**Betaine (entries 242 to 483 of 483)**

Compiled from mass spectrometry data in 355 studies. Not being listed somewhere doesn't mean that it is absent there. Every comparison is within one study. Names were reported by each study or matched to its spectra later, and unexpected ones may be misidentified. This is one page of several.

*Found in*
• urine (Mus musculus with Bacteroides thetaiotaomicron) [1 study]
• urine (Mus musculus with Clostridium sporogenes) [1 study]
• urine (Mus musculus with Citrobacter portucalensis) [1 study]
• blood plasma (Mus musculus with Plasmodium chabaudi) [1 study]
• heart ventricle (Mus musculus) [1 study]
• 4T1 cells (Mus musculus) [1 study]
• cecum (Mus musculus with Escherichia coli) [1 study]
• hematopoietic stem and progenitor cells (Mus musculus) [1 study]
• tumor-infiltrating neutrophils (Mus musculus) [1 study]
• cecum (Mus musculus with microbial community) [1 study]
• intestinal epithelial cells (Mus musculus) [1 study]
• Fh1fl/fl cells (Mus musculus) [1 study]
• Fh1-/- cells (Mus musculus) [1 study]
• kidney epithelial cells (Mus musculus) [1 study]
• mesenchymal stem cells (Mus musculus) [1 study]
• spleen B cells (Mus musculus) [1 study]
• CD8+ T cells (Mus musculus) [1 study]
• macrophages (Mus musculus) [1 study]
• tumor-associated myeloid cells (Mus musculus) [1 study]
• cecal contents (Mus musculus with Eggerthella lenta) [1 study]
• large intestine contents (Mus musculus) [1 study]
• large intestine contents (Mus musculus with Eggerthella lenta) [1 study]
• small intestine contents (Mus musculus with Eggerthella lenta) [1 study]
• choroid plexus (Mus musculus) [1 study]
• dorsal root ganglion (Mus musculus) [1 study]
• cultured kidney cells (Mus musculus) [1 study]
• fetal brain (Mus musculus) [1 study]
• fetal heart (Mus musculus) [1 study]
• placenta (Mus musculus) [1 study]
• bone marrow-derived macrophages (Mus musculus) [1 study]
• HY19636 cells (Mus musculus) [1 study]
• MEL cells (Mus musculus) [1 study]
• erythroid progenitor cells (Mus musculus) [1 study]
• small intestine (Mus musculus) [1 study]
• embryonic liver (Mus musculus) [1 study]
• embryonic cerebrospinal fluid (Mus musculus) [1 study]
• colon mucosa (Mus musculus) [1 study]
• extraocular muscle (Mus musculus) [1 study]
• cortex (Mus musculus) [1 study]
• microglia (Mus musculus) [1 study]
• stomach contents (Mus musculus) [1 study]
• proximal small intestine contents (Mus musculus) [1 study]
• mid small intestine contents (Mus musculus) [1 study]
• distal small intestine contents (Mus musculus) [1 study]
• spleen (Mus musculus) [1 study]
• white adipose tissue (Mus musculus) [1 study]
• amygdala (Mus musculus) [1 study]
• bronchoalveolar lavage fluid (Mus musculus) [1 study]
• Pfa1 cells (Mus musculus) [1 study]
• extensor digitorum longus muscle (Mus musculus) [1 study]
• lung tumor-derived cell lines (Mus musculus) [1 study]
• 3T3-L1 cells (Mus musculus) [1 study]
• natural killer cells (Mus musculus) [1 study]
• red blood cells (Mus musculus) [1 study]
• astrocytes (Mus musculus) [1 study]
• portal vein plasma (Mus musculus) [1 study]
• small cell lung cancer cells (Mus musculus) [1 study]
• T cells (Mus musculus) [1 study]
• splenic Tfh cells (Mus musculus) [1 study]
• cultured cells (Navicula perminuta) [1 study]
• cultured cells (Nitzschia lecointei) [1 study]
• skeletal muscle (Oryctolagus cuniculus) [1 study]
• rumen fluid (Ovis aries) [1 study]
• fruit (Phoenix dactylifera) [1 study]
• infected red blood cells (Plasmodium falciparum with Homo sapiens) [1 study]
• cultured cells (Porphyromonas gingivalis) [1 study]
• cultured cells (Prochlorococcus marinus) [1 study]
• cultured cells (Prochlorococcus marinus with Prochlorococcus phage P-SSP7) [1 study]
• cortex (Rattus norvegicus) [1 study]
• gastrocnemius muscle (Rattus norvegicus) [1 study]
• skeletal muscle (vastus lateralis) (Rattus norvegicus) [1 study]
• heart (Rattus norvegicus) [1 study]
• kidney (Rattus norvegicus) [1 study]
• adrenal gland (Rattus norvegicus) [1 study]
• colon (Rattus norvegicus) [1 study]
• spleen (Rattus norvegicus) [1 study]
• ovary (Rattus norvegicus) [1 study]
• lung (Rattus norvegicus) [1 study]
• small intestine (Rattus norvegicus) [1 study]
• brown adipose tissue (Rattus norvegicus) [1 study]
• white adipose tissue (Rattus norvegicus) [1 study]
• vena cava (Rattus norvegicus) [1 study]
• cerebrospinal fluid (Rattus norvegicus) [1 study]
• blood serum (Rattus norvegicus) [1 study]
• cerebral cortex (Rattus norvegicus) [1 study]
• adult female worms (Schistosoma mansoni) [1 study]
• edible part (Spinacia oleracea) [1 study]
• bradyzoite tissue cysts (Toxoplasma gondii) [1 study]
• tachyzoites (Toxoplasma gondii) [1 study]
• flag leaf (Triticum aestivum) [1 study]
• cultured cells (Trypanosoma brucei brucei) [1 study]
• cultured cells (Veillonella parvula) [1 study]
• tadpole (Xenopus tropicalis) [1 study]
• tail (Xenopus tropicalis) [1 study]
• whole tadpole (Xenopus tropicalis) [1 study]
• leaf (Zea mays) [1 study]
• endosperm (Zea mays) [1 study]
• gut (microbial community with Mus musculus) [1 study]
• small intestine contents (microbial community with Mus musculus) [1 study]
• cecal contents (microbial community with Mus musculus) [1 study]
• stromatolite mat (microbial community) [1 study]
• dental plaque (microbial community with Homo sapiens) [1 study]
• feces (microbial community with Mus musculus) [1 study]
• open ocean surface seawater (microbial community) [1 study]
• small intestine lumen (microbial community with Homo sapiens) [1 study]
• stool (microbial community with Homo sapiens) [1 study]
• open ocean seawater (microbial community) [1 study]
• coastal seawater (microbial community) [1 study]
• surface seawater (microbial community) [1 study]
• deep chlorophyll maximum (microbial community) [1 study]
• oceanic water column (microbial community) [1 study]

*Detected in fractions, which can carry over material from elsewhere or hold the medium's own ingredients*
• egg, polar extract (Apis mellifera) [1 study]
• cultured cells, culture medium (Eggerthella lenta) [1 study]
• cultured cells, ethyl acetate extract of culture broth (Escherichia coli) [1 study]
• breast milk, fat fraction (Homo sapiens) [1 study]
• breast milk, skim fraction (Homo sapiens) [1 study]
• HT-29 cells, culture medium (Homo sapiens) [1 study]
• Caco-2 cells, culture medium (Homo sapiens) [1 study]
• cardiac fibroblasts, culture medium (Homo sapiens) [1 study]
• culture medium (Homo sapiens) [1 study]
• erythrocyte culture medium, culture medium (Homo sapiens) [1 study]
• erythrocyte culture medium, culture medium (Homo sapiens with Babesia divergens) [1 study]
• heart interstitial fluid, interstitial fluid (Mus musculus) [1 study]
• kidney interstitial fluid, interstitial fluid (Mus musculus) [1 study]
• liver interstitial fluid, interstitial fluid (Mus musculus) [1 study]
• lung interstitial fluid, interstitial fluid (Mus musculus) [1 study]
• mesenchymal stem cells, cytosol (Mus musculus) [1 study]
• mesenchymal stem cells, mitochondria (Mus musculus) [1 study]
• culture medium (Mus musculus) [1 study]
• HEC-1-A cells, culture medium (Streptococcus pyogenes with Homo sapiens) [1 study]
• cultured cells, culture medium (Veillonella parvula) [1 study]
• surface seawater, particulate matter (microbial community) [1 study]
• reactor water, culture medium (microbial community) [1 study]

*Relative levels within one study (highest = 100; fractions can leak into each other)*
• Mus musculus: liver 100, kidney 86, lung 50, heart 16
• Mus musculus: liver interstitial fluid interstitial fluid 100, kidney interstitial fluid interstitial fluid 67, lung interstitial fluid interstitial fluid 30, heart interstitial fluid interstitial fluid 14
• Homo sapiens: HK-2 cells 100, 786-O cells 53, 786-M1A cells 40, 786-M2A cells 38

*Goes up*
• plasma of mice bearing A375 human melanoma xenografts; long-chain triglyceride ketogenic diet vs control diet: 1.7× (n=11)
• plasma of mice bearing WM3000 human melanoma xenografts; LCT-MCT ketogenic diet vs control diet: 2.1× (n=12)
• plasma of mice bearing WM3311 human melanoma xenografts; long-chain triglyceride ketogenic diet vs control diet: 1.8× (n=10)
• plasma of mice bearing WM47 human melanoma xenografts; long-chain triglyceride ketogenic diet vs control diet: 1.8× (n=7)
• plasma of mice bearing WM47 human melanoma xenografts; LCT-MCT ketogenic diet vs control diet: 1.6× (n=7)
• serum of adult male Swiss Webster mice; conventional microbiota vs germ-free: 1.5× (n=3)
• serum of adult mice; chronic 1% CCl4 vs olive oil control: 1.7× (n=6)
• serum of adult mice; chronic 5% CCl4 vs olive oil control: 2× (n=6)
• serum of adult mice; chronic 10% CCl4 vs olive oil control: 2.7× (n=6)
• serum of adult mice; acute 1% CCl4 (single dose) vs olive oil control: 2.5× (n=6)
• serum of adult mice; acute 5% CCl4 (single dose) vs olive oil control: 5× (n=6)
• in vitro differentiated CD4+ T cells from wild-type C57BL/6 mice; Th17 conditions vs no added cytokines, wild type: 1.8× (n=3)
• cecal contents of adult C57BL/6 mice; streptomycin treatment vs untreated: 3× (n=4)
• cecal contents of 129S1/SvImJ mice; metronidazole vs placebo, both on high-fat diet: 3.6× (n=4)
• cecal contents of 129S1/SvImJ mice; vancomycin vs placebo, both on high-fat diet: 2.6× (n=4)
• cecal contents of C57BL/6J mice; metronidazole vs placebo, both on high-fat diet: 2.9× (n=4)
• cecal contents of C57BL/6J mice; vancomycin vs placebo, both on high-fat diet: 2.5× (n=4)
• cecal content of cefoperazone-treated adult C57BL/6 mice; 30 h after C. difficile challenge vs before challenge: 1.7× (n=7)
• cecal contents of C57BL/6 mice; DSS colitis (1.5% DSS for 5 days) vs control: 14× (n=5)
• cecal contents of specific-pathogen-free female BALB/c mice; fiber-rich diet vs fiber-free diet: 4.7× (n=4)
• cecal contents of BALB/c mice colonized with a 14-member synthetic human gut microbiota vs cecal contents of germ-free BALB/c mice; 14SM colonization vs germ-free, both on fiber-free diet: 2.7× (n=4)
• cecal contents of BALB/c mice colonized with a 14-member synthetic human gut microbiota vs cecal contents of germ-free BALB/c mice; 14SM colonization vs germ-free, both on fiber-rich diet: 4.6× (n=4)
• axenic cultures of the sea-ice diatom Nitzschia lecointei; salinity 41 vs salinity 32, both at 4 °C: 1.6× (n=3)
• anaerobic liquid cultures of Eggerthella lenta (cells and medium); 48 h vs 6 h of growth in BHI-R medium: 1.8× (n=3)
• anaerobic liquid cultures of Eggerthella lenta (cells and medium); 48 h vs 6 h of growth in CHG-R medium: 2.1× (n=3)
• esophageal mucosa tissue from people with or without esophageal squamous cell carcinoma; early stage ESCC tumour vs normal tissue: 2.2× (n=16)
• stool of healthy adult volunteers; exclusive enteral nutrition diet vs omnivore diet: 1.8× (n=10)
• human feces; colorectal cancer vs healthy controls: 3.9× (n=30)
• human HCT-116 colorectal cancer cells, aqueous-phase metabolite extract; anoxia (0.1% O2) vs hypoxia (2% O2): 2× (n=10)
• heart tissue of mice; CHCHD10 S55L mutant vs wild type at 225 days: 1.5× (n=5)
• heart ventricle of male mice; Rev-erbα/β cardiomyocyte knockout vs wild type, both on high-fat high-sucrose diet: 2.4× (n=3)
• human K562 cells; 100 nM folic acid vs 2000 nM folic acid: 1.7× (n=3)
• human K562 cells; SHIN1 (1.25 uM, 48 h) vs vehicle, both in 2000 nM folic acid: 3.3× (n=3)
• human K562 cells; 100 nM folic acid for 4 days vs 2,000 nM folic acid: 2.4× (n=4)
• human K562 cells; 100 nM folic acid for 8 days vs 2,000 nM folic acid: 2.5× (n=3)
• human K562 cells; GF109203X (5 µM, 6 days) vs vehicle, both in 2000 nM folic acid: 2× (n=4)
• human K562 cells; GF109203X (5 µM, 6 days) vs vehicle, both in 100 nM folic acid: 2.8× (n=4)
• kidneys of newborn (P0) mice; nephron progenitor Tsc1 knockout vs wild type, both vehicle: 1.5× (n=7)
• L1 larvae of Caenorhabditis elegans; starvation (4 h) vs feeding (4 h), both empty vector RNAi: 3× (n=3)
• liver of male ZDF rats; 17 weeks (vehicle, 6 weeks) vs 11 weeks baseline: 1.5× (n=8)
• liver of mice; chronic 1% CCl4 vs olive oil control: 1.7× (n=6)
• liver of adult female BALB/c mice; 4T1 breast cancer (14 days) vs sham, in wild type: 2.1× (n=5)
• liver of adult female BALB/c mice; Nnmt knockout vs wild type, both sham-operated: 3.5× (n=5)
• liver of adult male and female C57BL/6J mice; high-fat diet with 1.5% BHA vs high-fat diet alone: 2.6× (n=14)
• A375 human melanoma xenograft tumors in mice; long-chain triglyceride ketogenic diet vs control diet: 3.3× (n=12)
• A375 human melanoma xenograft tumors in mice; LCT-MCT ketogenic diet vs control diet: 2.4× (n=10)
• WM3000 human melanoma xenograft tumors in mice; long-chain triglyceride ketogenic diet vs control diet: 6.3× (n=12)
• WM3000 human melanoma xenograft tumors in mice; LCT-MCT ketogenic diet vs control diet: 2.9× (n=12); this study has 2 more such comparisons
• retinas of postnatal day 10 C57BL/6J mice; streptozotocin-induced hyperglycemia vs vehicle control: 1.5× (n=6)
• human SEM leukemia cells; BCS with CuCl2 rescue vs BCS alone: 1.5× (n=3)
• small cell lung cancer cells derived from Rb1/Trp53 floxed (RP) mouse tumours; ASCL1-high neuroendocrine floaters vs ASCL1-low non-neuroendocrine stickers: 2.7× (n=10)
• urine of adult male Swiss Webster mice; conventional microbiota vs germ-free: 1.9× (n=3)

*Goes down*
• human 143B osteosarcoma cells; antimycin and myxothiazol (24 h) vs ethanol vehicle, in ScURA-expressing cells: 3.1× (n=3)
• human 786-M1A clear cell renal carcinoma metastatic cells cultured in Plasmax with 2.5% FBS vs human HK2 renal proximal tubule epithelial cells cultured in Plasmax with 2.5% FBS; 786-M1A ccRCC cells vs HK2 renal epithelial cells: 1.8× (n=12)
• human 786-M2A clear cell renal carcinoma metastatic cells cultured in Plasmax with 2.5% FBS vs human HK2 renal proximal tubule epithelial cells cultured in Plasmax with 2.5% FBS; 786-M2A ccRCC cells vs HK2 renal epithelial cells: 2× (n=12)
• blood plasma of C57BL/6 mice; high-fat diet vs normal diet: 1.6× (n=5)
• plasma of 129S6/SvEvTac mice from Taconic Farms; high-fat diet with placebo vs chow diet: 1.7× (n=4)
• EDTA blood plasma of 10-month-old male db/db mice vs EDTA blood plasma of 10-month-old male db/m mice; db/db diabetic vs db/m control, both at night (ZT17): 1.7× (n=3)
• serum of adult mice; TgLC vs TgL mice after tamoxifen, both fed: 1.9× (n=4)
• serum of adult male mice fed standard chow and fasted for 4 h; SLC25A48 knockout vs control: 1.6× (n=8)
• human iPSC-derived brain organoids; PTEN, TP53, CDKN2A and CDKN2B knockout vs wild type, both 4 months old: 3.3× (n=5)
• human iPSC-derived brain organoids; PTEN, TP53 and NF1 knockout vs wild type, all 4 months old: 2× (n=5)
• CD4+ T cells isolated from spleens of Fbxo7 LacZ mice and activated in culture with anti-CD3 and anti-CD28; Fbxo7 LacZ/LacZ mutant vs wild type, both activated for 48 h: 1.9× (n=6)
• cecal contents of adult male Swiss Webster mice; conventional microbiota vs germ-free: 2.3× (n=3)
• cecum tissue of 8-week-old female C57BL/6J mice; tributyrin gavage vs mock gavage, both with ampicillin: 1.7× (n=5)
• SAM1 SAM2 double-knockout Saccharomyces cerevisiae cells (CEN.PK); 2 h after SAM withdrawal vs 0 h: 3.7× (n=3)
• SAM1 SAM2 double-knockout Saccharomyces cerevisiae cells (CEN.PK); 6 h after SAM withdrawal vs 0 h: 5.9× (n=3)
• SAM1 SAM2 double-knockout Saccharomyces cerevisiae cells (CEN.PK); 15 h after SAM withdrawal vs 0 h: 2× (n=3)
• culture supernatant of Pseudomonas aeruginosa CW41 in a hollow-fiber infection model; ceftolozane/tazobactam 9 g/day vs untreated, at 47 h: 1.6× (n=3)
• feces of germ-free C57BL/6 mice; Bacteroides acidifaciens colonization vs germ-free: 1.8× (n=4)
• stool of people with primary Clostridioides difficile infection; week 2 vs week 1 after diagnosis: 5× (n=46)
• stool of people with primary Clostridioides difficile infection; week 4 vs week 1 after diagnosis: 9× (n=36)
• feces of infants and young children; age 24 months vs birth: 7.4× (n=40)
• feces of AOM/DSS-treated C57BL/6 mice with a humanized gut microbiome; ketogenic diet vs standard diet: 4.3× (n=8)
• cultured human fibroblasts from patients; 5 days low serum vs standard culture, patient fibroblasts: 1.7× (n=7)
• cultured human fibroblasts from patients; 5 days low serum vs standard culture, control fibroblasts: 2.7× (n=7)
• caudal fin of adult zebrafish; antimicrobials vs untreated control: 1.9× (n=9)
• flag leaves of bread wheat cultivar Sonalika; high temperature vs control temperature, 7 days: 1.7× (n=6)
• gastrocnemius muscle of 4-month-old male C57BL/6J mice; 48 h fasting vs control: 2.4× (n=4)
• intestinal epithelial cells from the proximal small intestine of adult Dars2 fl/fl mice; Dars2 knockout vs control, both Dars2 fl/fl mice given tamoxifen: 1.6× (n=8)
• human iPSC-derived forebrain excitatory neurons after 4 weeks of maturation; fragile X syndrome vs isogenic control: 1.9× (n=3)
• human JHOC5 ovarian cancer cells with doxycycline-inducible FDX2 knockout; FDX2 loss (doxycycline withdrawal for 5 days) vs FDX2 expressed (with doxycycline): 2× (n=4)
• Fh1 floxed mouse kidney epithelial cells expressing Cas9; Fh1 knockout vs Fh1 floxed, both with Cas9 only: 2.2× (n=3)
• canine MDCK kidney cells; Exoc5 knockdown vs control: 1.6× (n=6)
• mouse erythroleukemia (MEL) cells in culture; 100 nM folic acid for 4 days vs 2,000 nM folic acid: 2.1× (n=4)
• mouse erythroleukemia (MEL) cells in culture; 100 nM folic acid for 6 days vs 2,000 nM folic acid: 1.9× (n=3)
• bone marrow mesenchymal stem cells from mouse, commercially obtained, cultured; hypoxia vs normoxia: 2.5× (n=4)
• cytosolic fraction of mouse bone marrow mesenchymal stem cells, cultured; hypoxia vs normoxia: 2.2× (n=4)
• mitochondrial fraction of mouse bone marrow mesenchymal stem cells, cultured; hypoxia vs normoxia: 1.5× (n=4)
• human NALM6 leukemia cells; BCS vs vehicle: 2.2× (n=3)
• tumor tissue from people with fibrolamellar carcinoma vs liver tissue from people; primary fibrolamellar carcinoma vs adjacent non-malignant liver: 1.7× (n=6)
• human A+ erythrocyte cultures (pellets); Babesia divergens infection vs uninfected: 1.5× (n=5)
• red blood cells of adult male C57BL/6 mice; Prdx2 knockout vs wild type, biotin-labelled cells at 8 days: 1.7× (n=4)
• red blood cells of adult male C57BL/6 mice; 20 days vs 8 days after biotin labelling, wild-type biotin-labelled cells: 1.7× (n=4)
• particulate matter from incubated surface seawater microbial community, western Antarctic Peninsula; 3 °C and salinity 21 vs 0 °C and salinity 35: 2.3× (n=3)
• urine of fasted male mice; Ndufs4 knockout vs wild type: 3.2× (n=25)

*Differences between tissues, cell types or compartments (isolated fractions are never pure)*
• Mus musculus; cerebellum vs cerebral cortex, both 16 weeks old: 3.6× higher (n=16)
• Mus musculus; kidney vs heart: 3.8× higher (n=8)
• Mus musculus interstitial fluid; kidney vs heart interstitial fluid: 3.8× higher (n=8)
• Mus musculus; liver vs heart: 5.5× higher (n=8)
• Mus musculus interstitial fluid; liver vs heart interstitial fluid: 4.9× higher (n=8)
• Mus musculus; lung vs heart: 3.4× higher (n=7)
• Mus musculus interstitial fluid; lung vs heart interstitial fluid: 2.8× higher (n=8)
• suspended particulate matter from the North Pacific Subtropical Gyre collected on 0.2 um filters; deep chlorophyll maximum vs surface: 1.5× higher (n=33)
• suspended particulate matter from the North Pacific Subtropical Gyre collected on 0.2 um filters; 175 m vs deep chlorophyll maximum: 2.3× lower (n=33)
• Mus musculus; tumor interstitial fluid vs plasma: 1.8× higher (n=14)